ALDH22A1 (Aldehyde dehydrogenase 22A1), Arabidopsis thaliana

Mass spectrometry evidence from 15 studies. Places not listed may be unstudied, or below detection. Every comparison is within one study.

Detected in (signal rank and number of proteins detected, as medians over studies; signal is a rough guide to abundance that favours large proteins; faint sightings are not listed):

root — rank 2000 of 5700 (4 studies, 710 to 2800)
mature pollen — rank 1800 of 3700 (1 study)
shoot — rank 2200 of 5300 (2 studies, 1000 to 3400)
whole plant — rank 3100 of 8400 (2 studies, 2800 to 3400)
seed — rank 3000 of 7800 (1 study)
leaf epidermis (Arabidopsis thaliana with Fusarium graminearum) — rank 2100 of 3600 (1 study)
leaf epidermis — rank 2200 of 3700 (1 study)
cultured cells — rank 2900 of 5100 (2 studies, 2300 to 3600)
seedling — rank 3100 of 5100 (2 studies, 2600 to 3600)

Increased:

8-day-old dark-grown seedlings of Arabidopsis thaliana; lon1-1 mutant vs wild type Col-0: 2-fold (n=3)

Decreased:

whole Arabidopsis thaliana plants; var1-1 mutant vs wild type, under cold stress at 12 °C: 2.3-fold (n=3)
Arabidopsis thaliana Col-0 plants; carbon starvation vs control with carbon: 4.8-fold (n=4)
Arabidopsis thaliana plants; carbon starvation vs control with carbon, in atg5 knockout: 3.2-fold (n=4)
Arabidopsis thaliana plants; nitrogen starvation vs control with nitrogen, in atg7 knockout: 1.7-fold (n=4)

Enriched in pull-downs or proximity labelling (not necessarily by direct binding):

streptavidin pull-downs from roots of Arabidopsis thaliana seedlings fed biotin; CASP1-TurboID vs plasma membrane TurboID (SYP122): 6.7-fold (n=3)